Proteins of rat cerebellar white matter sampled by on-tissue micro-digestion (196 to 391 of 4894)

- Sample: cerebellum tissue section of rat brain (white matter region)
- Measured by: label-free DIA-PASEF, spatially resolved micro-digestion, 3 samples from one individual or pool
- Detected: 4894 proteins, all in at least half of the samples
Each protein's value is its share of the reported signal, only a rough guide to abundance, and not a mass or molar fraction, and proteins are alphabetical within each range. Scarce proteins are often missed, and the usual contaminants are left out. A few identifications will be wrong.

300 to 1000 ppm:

- Acaa2
- Acat1
- Acp1
- Actr2
- Add1
- Ak4
- Akr1a1
- Akr1b1
- Alb
- Aldh1l1
- Aldh5a1
- Aldh6a1
- Aldh9a1
- Amph
- Ank2
- Anxa3
- Anxa5
- Ap2a1
- Ap2a2
- Ap2b1
- Apoo
- Aqp4
- Arhgdia
- Arpc1a
- Arpc5l
- Atp2a2
- Atp5f1e
- Atp5mf
- Atp5pd
- Atp6v0a1
- Ca2
- Calr
- Cand1
- Cct3
- Cct6a
- Cct8
- Cend1
- Clta
- Cndp2
- Cntn1
- Cox6a1
- Cox6c2
- Cox7a2
- Cox7a2l
- Crmp1
- Dctn2
- Ddx5
- Dlat
- Dld
- Dlg2
- Dnm1l
- Dpysl3
- Dpysl5
- Dstn
- Dync1h1
- Eef2
- Eif4a2
- Eif4h
- Eno1
- Eno2
- Epb41l2
- Epb41l3
- Erp29
- Esd
- Etfb
- Fasn
- Fkbp2
- Fscn1
- Gdi2
- Gls
- Gnai1
- Gpd1
- Gsta3
- Gstm1
- H1-0
- H1-5
- H3-3b
- Hepacam
- Hint2
- Hmgb1
- Hnrnpa3
- Hnrnpd
- Hnrnpk
- Hnrnpu
- Hsd17b10
- Hsp90b1
- Hspa4
- Hspa5
- Hspa9
- Hsph1
- Idh3B
- Kcnc3
- Lancl1
- Lasp1
- Mag
- Map2k1
- Map4
- Mobp
- Myh10
- Myl6
- Myo1d
- Napg
- Ncam1
- Ndrg1
- Ndrg4
- Ndufa10
- Ndufa12
- Ndufa2
- Ndufb10
- Ndufb3
- Ndufb5
- Ndufb7
- Ndufb8
- Ndufb9
- Ndufc2
- Necap1
- Nipsnap1
- Nipsnap2
- Nme2
- Nnt
- Npepps
- Ogdh
- Ola1
- Pafah1b2
- Pak1
- Pdxp
- Pea15
- Pfkp
- Pfn2
- Pgam1
- Pgd
- Phb2
- Plec
- Ppa1
- Ppia
- Ppp3ca
- Prkcg
- Prxl2a
- Psat1
- Ptms
- Ptpa
- Pygm
- Rab14
- Rab6a
- Rida
- Rlc-a/Myl12b
- Rnh1
- Rplp2
- Rps27a
- Rps8
- Rtn1
- Rufy3
- Sccpdh
- Septin4
- Septin7
- Serpina1
- Sh3glb2
- Slc12a2
- Slc12a5
- Slc1a2
- Slc1a3
- Slc25a12
- Slc27a1
- Slc3a2
- Snap91
- Sptbn2
- Srsf3
- Sucla2
- Svip
- Syngr1
- Synj1
- Syp
- Syt2
- Tagln3
- Tcp1
- Tf
- Tmsb4x
- Tom1l2
- Tpi1
- Tpm1
- Trap1
- Tst
- Uba1
- Ube2m
- Ube2v2
- Ugp2
- Uqcr10
- Uqcrq
- Usp5
- Vamp2
- Vapa
- Vim
- Vsnl1
- Wdr1
- Ywhab
- Ywhaq